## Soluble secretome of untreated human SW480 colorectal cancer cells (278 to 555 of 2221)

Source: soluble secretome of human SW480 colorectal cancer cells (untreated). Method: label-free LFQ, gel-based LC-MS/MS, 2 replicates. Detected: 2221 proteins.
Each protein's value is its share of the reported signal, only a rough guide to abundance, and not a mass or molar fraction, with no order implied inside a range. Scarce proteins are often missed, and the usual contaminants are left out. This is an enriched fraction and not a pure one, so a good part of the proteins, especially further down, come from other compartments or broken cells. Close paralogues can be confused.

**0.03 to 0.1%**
Gene,Accession,Description,Annotated in
AARS1,P49588,"Alanine--tRNA ligase, cytoplasmic",cytoplasm and nucleus
ABHD14B,Q96IU4,Putative protein-lysine deacylase ABHD14B,cytoplasm and nucleus
ACAT2,Q9BWD1,"Acetyl-CoA acetyltransferase, cytosolic",cytoplasm and cytosol
AHNAK,Q09666,Neuroblast differentiation-associated protein AHNAK,nucleus
AK1/AK5,P00568,Adenylate kinase isoenzyme 1,cytoplasm
ALDOC,P09972,Fructose-bisphosphate aldolase C,
ALYREF,Q86V81,THO complex subunit 4,nucleus and cytoplasm
ANP32A/ANP32D/ANP32CP,P39687,Acidic leucine-rich nuclear phosphoprotein 32 family member A,nucleus and cytoplasm
ANP32B,Q92688,Acidic leucine-rich nuclear phosphoprotein 32 family member B,nucleus and cytoplasm
ANXA6,E5RK69,Annexin,
APEH,P13798,Acylamino-acid-releasing enzyme,cytoplasm
APEX1,P27695,DNA repair nuclease/redox regulator APEX1,nucleus and nucleolus
ARCN1,P48444,Coatomer subunit delta,cytoplasm and Golgi
ARF1/ARF3,P84077,ADP-ribosylation factor 1,Golgi and synapse
ASS1,P00966,Argininosuccinate synthase,cytoplasm and cytosol
ATP6AP2,O75787,Renin receptor,endoplasmic reticulum and lysosome
AZGP1,P25311,Zinc-alpha-2-glycoprotein,secreted
BLVRA,P53004,Biliverdin reductase A,cytoplasm and cytosol
CACYBP,Q9HB71,Calcyclin-binding protein,nucleus and cytoplasm
CALR,P27797,Calreticulin,endoplasmic reticulum and cytoplasm
CALU,O43852,Calumenin,endoplasmic reticulum and Golgi
CAND1/CAND2,Q86VP6,Cullin-associated NEDD8-dissociated protein 1,cytoplasm and nucleus
CAP1/CAP2,Q01518,Adenylyl cyclase-associated protein 1,cell membrane
CAPZB,P47756,F-actin-capping protein subunit beta,cytoplasm and cytoskeleton
CD44,P16070,CD44 antigen,cell membrane and cell projection
CD81,P60033,CD81 antigen,cell membrane and basolateral cell membrane
CDH1,P12830,Cadherin-1,cell junction and adherens junction
CEMIP,Q8WUJ3,Cell migration-inducing and hyaluronan-binding protein,nucleus and cytoplasm
CHID1,Q9BWS9,Chitinase domain-containing protein 1,secreted and lysosome
CLIC4/CLIC2,Q9Y696,Chloride intracellular channel protein 4,cytoplasm and cytoskeleton
CLSTN3,Q9BQT9,Calsyntenin-3,postsynaptic cell membrane and endoplasmic reticulum
CORO1C/CORO6,Q9ULV4,Coronin-1C,cell membrane and cell projection
CST6,Q15828,Cystatin-M,secreted
CTNNA1/CTNNA3,P35221,Catenin alpha-1,cytoplasm and cytoskeleton
CTSV/CTSL3P/CTSK,O60911,Cathepsin L2,lysosome
DARS1,P14868,"Aspartate--tRNA ligase, cytoplasmic",cytoplasm and cytosol
DHX9,Q08211,ATP-dependent RNA helicase A,nucleus and nucleoplasm
DPP3,Q9NY33,Dipeptidyl peptidase 3,cytoplasm and cytosol
DPYSL5,Q9BPU6,Dihydropyrimidinase-related protein 5,cytoplasm
DYNC1H1,Q14204,Cytoplasmic dynein 1 heavy chain 1,cytoplasm and cytoskeleton
EEF1D,P29692,Elongation factor 1-delta,nucleus
EIF1AX,P47813,"Eukaryotic translation initiation factor 1A, X-chromosomal",cytoplasm
EIF2A,Q9BY44,Eukaryotic translation initiation factor 2A,
EIF2S1,P05198,Eukaryotic translation initiation factor 2 subunit 1,cytoplasm and stress granule
EIF3A,Q14152,Eukaryotic translation initiation factor 3 subunit A,cytoplasm
EIF3B,P55884,Eukaryotic translation initiation factor 3 subunit B,cytoplasm and stress granule
EIF3C/EIF3CL,Q99613,Eukaryotic translation initiation factor 3 subunit C,cytoplasm
ENO2,P09104,Gamma-enolase,cytoplasm and cell membrane
EPCAM,P16422,Epithelial cell adhesion molecule,lateral cell membrane and cell junction
EPRS1,P07814,Bifunctional glutamate/proline--tRNA ligase,cytoplasm and cytosol
ETF1,P62495,Eukaryotic peptide chain release factor subunit 1,cytoplasm
F10,P00742,Coagulation factor X,secreted
FRAS1,Q86XX4,Extracellular matrix organizing protein FRAS1,cell membrane
FUCA2,Q9BTY2,Plasma alpha-L-fucosidase,secreted
G3BP1,Q13283,Ras GTPase-activating protein-binding protein 1,cytoplasm and cytosol
G6PD,P11413,Glucose-6-phosphate 1-dehydrogenase,cytoplasm and cytosol
GARS1,P41250,Glycine--tRNA ligase,cytoplasm and cell projection
GLA,P06280,Alpha-galactosidase A,lysosome
GLO1,Q04760,Lactoylglutathione lyase,
GM2A,P17900,Ganglioside GM2 activator,lysosome
GNPDA1,P46926,Glucosamine-6-phosphate deaminase 1,cytoplasm
HDGF,P51858,Hepatoma-derived growth factor,nucleus and cytoplasm
HEXA,P06865,Beta-hexosaminidase subunit alpha,lysosome
HEXB,P07686,Beta-hexosaminidase subunit beta,lysosome and cytoplasmic vesicle
HINT1,P49773,Adenosine 5'-monophosphoramidase HINT1,cytoplasm and nucleus
HMGB3,O15347,High mobility group protein B3,nucleus and chromosome
HNRNPA3,P51991,Heterogeneous nuclear ribonucleoprotein A3,nucleus
HNRNPAB,Q99729,Heterogeneous nuclear ribonucleoprotein A/B,nucleus and cytoplasm
HNRNPC/HNRNPCL1,P07910,Heterogeneous nuclear ribonucleoproteins C1/C2,nucleus
HNRNPF,P52597,Heterogeneous nuclear ribonucleoprotein F,nucleus and nucleoplasm
HNRNPH1,P31943,Heterogeneous nuclear ribonucleoprotein H,nucleus and nucleoplasm
IGFBP6,P24592,Insulin-like growth factor-binding protein 6,secreted
ILF2,Q12905,Interleukin enhancer-binding factor 2,nucleus and nucleolus
KARS1,Q15046,Lysine--tRNA ligase,cytoplasm and cytosol
LAMB2,P55268,Laminin subunit beta-2,secreted and extracellular space
LAMB3,Q13751,Laminin subunit beta-3,secreted and extracellular space
LDLR,P01130,Low-density lipoprotein receptor,cell membrane and membrane
LGMN,Q99538,Legumain,lysosome
LMNB1,P20700,Lamin-B1,nucleus
LOXL2,Q9Y4K0,Lysyl oxidase homolog 2,secreted and extracellular space
LSR,Q86X29,Lipolysis-stimulated lipoprotein receptor,cell membrane and cell junction
LTBP3,Q9NS15,Latent-transforming growth factor beta-binding protein 3,secreted and extracellular space
MAPRE1,Q15691,Microtubule-associated protein RP/EB family member 1,cytoplasm and cytoskeleton
MAT2A,P31153,S-adenosylmethionine synthase isoform type-2,
MYL6,P60660,Myosin light polypeptide 6,
NAXE,Q8NCW5,NAD(P)H-hydrate epimerase,mitochondrion and secreted
NECTIN1,Q15223,Nectin-1,cell membrane and cell junction
NEO1,Q92859,Neogenin,cell membrane
NONO,Q15233,Non-POU domain-containing octamer-binding protein,nucleus and nucleolus
NQO1,P15559,NAD(P)H dehydrogenase [quinone] 1,cytoplasm and cytosol
NRP1,O14786,Neuropilin-1,secreted and mitochondrion
NUCB1,Q02818,Nucleobindin-1,Golgi and cytoplasm
NUDC,Q9Y266,Nuclear migration protein nudC,cytoplasm and cytoskeleton
NUDT21,O43809,Cleavage and polyadenylation specificity factor subunit 5,nucleus and cytoplasm
PAFAH1B1,P43034,Platelet-activating factor acetylhydrolase IB subunit beta,cytoplasm and cytoskeleton
PAFAH1B3,Q15102,Platelet-activating factor acetylhydrolase IB subunit alpha1,cytoplasm
PAICS,P22234,Bifunctional phosphoribosylaminoimidazole carboxylase/phosphoribosylaminoimidazole succinocarboxamide synthetase,
PARP1,P09874,Poly [ADP-ribose] polymerase 1,chromosome and nucleus
PDIA4,P13667,Protein disulfide-isomerase A4,endoplasmic reticulum and melanosome
PDIA6,Q15084,Protein disulfide-isomerase A6,endoplasmic reticulum and cell membrane
PEPD,P12955,Xaa-Pro dipeptidase,
PGLS,O95336,6-phosphogluconolactonase,cytoplasm
PGM1,P36871,Phosphoglucomutase-1,cytoplasm
PLS3,P13797,Plastin-3,cytoplasm
PNP,P00491,Purine nucleoside phosphorylase,cytoplasm
PPA1,Q15181,Inorganic pyrophosphatase,cytoplasm
PPP1CA,P62136,Serine/threonine-protein phosphatase PP1-alpha catalytic subunit,cytoplasm and nucleus
PPP2R1A,P30153,Serine/threonine-protein phosphatase 2A 65 kDa regulatory subunit A alpha isoform,cytoplasm and nucleus
PRDX3,P30048,"Thioredoxin-dependent peroxide reductase, mitochondrial",mitochondrion and cytoplasm
PRF1,P14222,Perforin-1,cytolytic granule and secreted
PRKCSH,P14314,Glucosidase 2 subunit beta,endoplasmic reticulum
PRKDC,P78527,DNA-dependent protein kinase catalytic subunit,nucleus and nucleolus
PRMT1,Q99873,Protein arginine N-methyltransferase 1,nucleus and nucleoplasm
PRPF19,Q9UMS4,Pre-mRNA-processing factor 19,nucleus and nucleoplasm
PSMA4,P25789,Proteasome subunit alpha type-4,cytoplasm and nucleus
PSMB7,Q99436,Proteasome subunit beta type-7,cytoplasm and nucleus
PSMD11,O00231,26S proteasome non-ATPase regulatory subunit 11,nucleus and cytoplasm
PSMD2,Q13200,26S proteasome non-ATPase regulatory subunit 2,
PSPH,P78330,Phosphoserine phosphatase,cytoplasm and cytosol
PTGES3,Q15185,Prostaglandin E synthase 3,cytoplasm
PVR,P15151,Poliovirus receptor,cell membrane and secreted
PYGB,P11216,"Glycogen phosphorylase, brain form",
PYGL,P06737,"Glycogen phosphorylase, liver form",cytoplasm and cytosol
RAB11B/RAB11A,Q15907,Ras-related protein Rab-11B,recycling endosome membrane and cytoplasmic vesicle
RAB7A,P51149,Ras-related protein Rab-7a,cytoplasmic vesicle and phagosome membrane
RBBP7,Q16576,Histone-binding protein RBBP7,nucleus
RCN1,Q15293,Reticulocalbin-1,endoplasmic reticulum
RNASET2,O00584,Ribonuclease T2,secreted and lysosome
RNH1,P13489,Ribonuclease inhibitor,cytoplasm and nucleus
RPL5,P46777,Large ribosomal subunit protein uL18,cytoplasm and nucleus
RPLP0/RPLP0P6,P05388,Large ribosomal subunit protein uL10,nucleus and cytoplasm
RPS11,P62280,Small ribosomal subunit protein uS17,cytoplasm and nucleus
RPS16,P62249,Small ribosomal subunit protein uS9,cytoplasm and nucleus
RPS18,P62269,Small ribosomal subunit protein uS13,cytoplasm
RPS20,P60866,Small ribosomal subunit protein uS10,cytoplasm
RPS3,P23396,Small ribosomal subunit protein uS3,cytoplasm and nucleus
RPS8,P62241,Small ribosomal subunit protein eS8,cytoplasm and membrane
RUVBL1,Q9Y265,RuvB-like 1,nucleus and nucleoplasm
RUVBL2,Q9Y230,RuvB-like 2,nucleus and nucleoplasm
S100A10,P60903,Protein S100-A10,
SDCBP,O00560,Syntenin-1,cell junction and focal adhesion
SEMA3B,Q13214,Semaphorin-3B,secreted and endoplasmic reticulum
SERPINB6,P35237,Serpin B6,cytoplasm
SF3B3,Q15393,Splicing factor 3B subunit 3,nucleus
SH3BGRL3,Q9H299,SH3 domain-binding glutamic acid-rich-like protein 3,cytoplasm and cytosol
SLC1A5,Q15758,Neutral amino acid transporter B(0),cell membrane and melanosome
SLC2A1,P11166,"Solute carrier family 2, facilitated glucose transporter member 1",cell membrane and melanosome
SLC2A3/SLC2A14,P11169,"Solute carrier family 2, facilitated glucose transporter member 3",cell membrane and perikaryon
SND1,Q7KZF4,Staphylococcal nuclease domain-containing protein 1,cytoplasm and nucleus
SNRPA,P09012,U1 small nuclear ribonucleoprotein A,nucleus
SNRPB/SNRPN,P14678,Small nuclear ribonucleoprotein-associated proteins B and B',cytoplasm and cytosol
SNRPD1,P62314,Small nuclear ribonucleoprotein Sm D1,cytoplasm and cytosol
SNRPD3,P62318,Small nuclear ribonucleoprotein Sm D3,cytoplasm and cytosol
SORD,Q00796,Sorbitol dehydrogenase,mitochondrion and cell projection
ST13/ST13P5/ST13P4,P50502,Hsc70-interacting protein,cytoplasm
TARS1/TARS2,P26639,"Threonine--tRNA ligase 1, cytoplasmic",cytoplasm
TBCA,O75347,Tubulin-specific chaperone A,cytoplasm and cytoskeleton
TGFB1,P01137,Transforming growth factor beta-1 proprotein,secreted and extracellular space
TGM2/TGM5,P21980,Protein-glutamine gamma-glutamyltransferase 2,cytoplasm and cytosol
TLN1,Q9Y490,Talin-1,cell projection and ruffle membrane
TPM4,P67936,Tropomyosin alpha-4 chain,cytoplasm and cytoskeleton
TRIM28,Q13263,Transcription intermediary factor 1-beta,nucleus
TUBB/TUBB8B,P07437,Tubulin beta chain,cytoplasm and cytoskeleton
TXN,P10599,Thioredoxin,nucleus and cytoplasm
TXNDC17,Q9BRA2,Thioredoxin domain-containing protein 17,cytoplasm
UBA2,Q9UBT2,SUMO-activating enzyme subunit 2,cytoplasm and nucleus
UBE2I,P63279,SUMO-conjugating enzyme UBC9,nucleus and cytoplasm
UBE2L3,P68036,Ubiquitin-conjugating enzyme E2 L3,nucleus and cytoplasm
UGP2,Q16851,UTP--glucose-1-phosphate uridylyltransferase,cytoplasm
VCL,P18206,Vinculin,cell membrane and cell junction
VIL1/AVIL,P09327,Villin-1,cytoplasm and cytoskeleton
WARS1,P23381,"Tryptophan--tRNA ligase, cytoplasmic",cytoplasm
YWHAH,Q04917,14-3-3 protein eta,

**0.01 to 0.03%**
Gene,Accession,Name,Annotated in
ADAM10,O14672,Disintegrin and metalloproteinase domain-containing protein 10,cell membrane and Golgi
ADAMTSL2,Q86TH1,ADAMTS-like protein 2,secreted
AKR1A1,P14550,Aldo-keto reductase family 1 member A1,cytoplasm and cytosol
AP2B1,P63010,AP-2 complex subunit beta,cell membrane and membrane
API5,Q9BZZ5,Apoptosis inhibitor 5,nucleus and cytoplasm
APRT,P07741,Adenine phosphoribosyltransferase,cytoplasm
ARPC4,P59998,Actin-related protein 2/3 complex subunit 4,cytoplasm and cytoskeleton
ASNS,P08243,Asparagine synthetase [glutamine-hydrolyzing],
ATP1A1,P05023,Sodium/potassium-transporting ATPase subunit alpha-1,cell membrane and basolateral cell membrane
ATP6V1A,P38606,V-type proton ATPase catalytic subunit A,cytoplasm and cytosol
ATRN,O75882,Attractin,cell membrane and secreted
BSG,P35613,Basigin,melanosome and cell membrane
BTD,P43251,Biotinidase,secreted and extracellular space
CAD,P27708,Multifunctional protein CAD,cytoplasm and nucleus
CAPG,P40121,Macrophage-capping protein,nucleus and cytoplasm
CAPZA1,P52907,F-actin-capping protein subunit alpha-1,cytoplasm and cytoskeleton
CARS1,P49589,"Cysteine--tRNA ligase, cytoplasmic",cytoplasm
CBX3,Q13185,Chromobox protein homolog 3,nucleus
CD109,Q6YHK3,CD109 antigen,cell membrane
CGREF1,Q99674,Cell growth regulator with EF hand domain protein 1,secreted
CHORDC1,Q9UHD1,Cysteine and histidine-rich domain-containing protein 1,
CNBP,P62633,CCHC-type zinc finger nucleic acid binding protein,nucleus and cytoplasm
CRK,P46108,Adapter molecule crk,cytoplasm and cell membrane
CTSL,P07711,Procathepsin L,lysosome and apical cell membrane
DDT/DDTL,P30046,D-dopachrome decarboxylase,cytoplasm
DDX17,Q92841,Probable ATP-dependent RNA helicase DDX17,nucleus and nucleolus
DKK4,Q9UBT3,Dickkopf-related protein 4,secreted
DNASE2,O00115,Deoxyribonuclease-2-alpha,lysosome
DSP,P15924,Desmoplakin,cell junction and desmosome
EIF3I,Q13347,Eukaryotic translation initiation factor 3 subunit I,cytoplasm
EIF5B,O60841,Eukaryotic translation initiation factor 5B,cytoplasm
ELAVL1/ELAVL2/ELAVL4,Q15717,ELAV-like protein 1,cytoplasm and nucleus
ESD,P10768,S-formylglutathione hydrolase,cytoplasm and cytoplasmic vesicle
FGFBP3,Q8TAT2,Fibroblast growth factor-binding protein 3,secreted
FKBP1A/FKBP1C,P62942,Peptidyl-prolyl cis-trans isomerase FKBP1A,cytoplasm and cytosol
FKBP3,Q00688,Peptidyl-prolyl cis-trans isomerase FKBP3,nucleus
FTL,P02792,Ferritin light chain,cytoplasmic vesicle and autophagosome
GALNT6,Q8NCL4,Polypeptide N-acetylgalactosaminyltransferase 6,Golgi
GMPS,P49915,GMP synthase [glutamine-hydrolyzing],cytoplasm and cytosol
GRB2,P62993,Growth factor receptor-bound protein 2,nucleus and cytoplasm
GSR,P00390,"Glutathione reductase, mitochondrial",mitochondrion and cytoplasm
H1-4,P10412,Histone H1.4,nucleus and chromosome
H2AC6/H2AC25/H2AC4,Q93077,Histone H2A type 1-C,nucleus and chromosome
H2BC21/H2BC3/H2BC17/…,Q16778,Histone H2B type 2-E,nucleus and chromosome
HK1/HK3,P19367,Hexokinase-1,mitochondrion and cytoplasm
HNRNPR,O43390,Heterogeneous nuclear ribonucleoprotein R,nucleus and microsome
HSPA6/HSPA7,P17066,Heat shock 70 kDa protein 6,
HYOU1/TEX15,Q9Y4L1,Hypoxia up-regulated protein 1,endoplasmic reticulum
IARS1,P41252,"Isoleucine--tRNA ligase, cytoplasmic",cytoplasm and cytosol
IGF2R,P11717,Cation-independent mannose-6-phosphate receptor,Golgi and endosome membrane
IMPDH2,P12268,Inosine-5'-monophosphate dehydrogenase 2,cytoplasm and nucleus
IPO7,O95373,Importin-7,cytoplasm and nucleus
ISM2,Q6H9L7,Isthmin-2,secreted
MAGOHB,Q96A72,Protein mago nashi homolog 2,nucleus
MCM4,P33991,DNA replication licensing factor MCM4,nucleus and chromosome
MCM6,Q14566,DNA replication licensing factor MCM6,nucleus and chromosome
MGAT5/CCDC126,Q09328,"Alpha-1,6-mannosylglycoprotein 6-beta-N-acetylglucosaminyltransferase A",Golgi and secreted
MSLN,Q13421,Mesothelin,cell membrane and Golgi
MTHFD1,P11586,"C-1-tetrahydrofolate synthase, cytoplasmic",cytoplasm
NAA50,Q9GZZ1,N-alpha-acetyltransferase 50,cytoplasm and nucleus
NASP,P49321,Nuclear autoantigenic sperm protein,cytoplasm and nucleus
NIBAN2,Q96TA1,Protein Niban 2,cytoplasm and cytosol
NME1,P15531,Nucleoside diphosphate kinase A,cytoplasm and nucleus
NUDT5,Q9UKK9,ADP-sugar pyrophosphatase,nucleus
OTUB1,Q96FW1,Ubiquitin thioesterase OTUB1,cytoplasm
PCBP2/PCBP3,Q15366,Poly(rC)-binding protein 2,nucleus and cytoplasm
PRDX5,P30044,"Peroxiredoxin-5, mitochondrial",mitochondrion and cytoplasm
PSMC1,P62191,26S proteasome regulatory subunit 4,cytoplasm and nucleus
PSMC2,P35998,26S proteasome regulatory subunit 7,cytoplasm
PSMD3,O43242,26S proteasome non-ATPase regulatory subunit 3,
PSME1,Q06323,Proteasome activator complex subunit 1,
PSME2,Q9UL46,Proteasome activator complex subunit 2,
PTGFRN,Q9P2B2,Prostaglandin F2 receptor negative regulator,endoplasmic reticulum and Golgi
PTMA,P06454,Prothymosin alpha,nucleus
RARRES2,Q99969,Retinoic acid receptor responder protein 2,secreted
RARS1,P54136,"Arginine--tRNA ligase, cytoplasmic",cytoplasm and cytosol
RBBP4,Q09028,Histone-binding protein RBBP4,nucleus and chromosome
RDX,P35241,Radixin,cell membrane and cytoplasm
REXO2,Q9Y3B8,"Oligoribonuclease, mitochondrial",mitochondrion and cytoplasm
RHOA,P61586,Transforming protein RhoA,cell membrane and cytoplasm
RPL11,P62913,Large ribosomal subunit protein uL5,nucleus and nucleolus
RPL30,P62888,Large ribosomal subunit protein eL30,cytoplasm
RPS7,P62081,Small ribosomal subunit protein eS7,cytoplasm and cytoskeleton
RPS9,P46781,Small ribosomal subunit protein uS4,cytoplasm and nucleus
SEPTIN2,Q15019,Septin-2,cytoplasm and cytoskeleton
SF3A1,Q15459,Splicing factor 3A subunit 1,nucleus
SNRPE,P62304,Small nuclear ribonucleoprotein E,cytoplasm and cytosol
SNX12,Q9UMY4,Sorting nexin-12,membrane
SRI,P30626,Sorcin,cytoplasm and sarcoplasmic reticulum membrane
SSBP1,Q04837,"Single-stranded DNA-binding protein, mitochondrial",mitochondrion
SSRP1,Q08945,FACT complex subunit SSRP1,nucleus and nucleolus
ST14,Q9Y5Y6,Suppressor of tumorigenicity 14 protein,membrane
STMN1,P16949,Stathmin,cytoplasm and cytoskeleton
STRAP,Q9Y3F4,Serine-threonine kinase receptor-associated protein,cytoplasm and nucleus
SUMO2/SUMO4,P61956,Small ubiquitin-related modifier 2,nucleus and pml body
THOP1,P52888,Thimet oligopeptidase,cytoplasm
TOR1B,O14657,Torsin-1B,endoplasmic reticulum and nucleus
TPP2,P29144,Tripeptidyl-peptidase 2,cytoplasm and nucleus
TWF1,Q12792,Twinfilin-1,cytoplasm and cytoskeleton
UBE2M,P61081,NEDD8-conjugating enzyme Ubc12,
UCHL3,P15374,Ubiquitin carboxyl-terminal hydrolase isozyme L3,cytoplasm
VASN,Q6EMK4,Vasorin,membrane and secreted
VPS29,Q9UBQ0,Vacuolar protein sorting-associated protein 29,cytoplasm and membrane
XPO1,O14980,Exportin-1,cytoplasm and nucleus
YBX1,P67809,Y-box-binding protein 1,cytoplasm and nucleus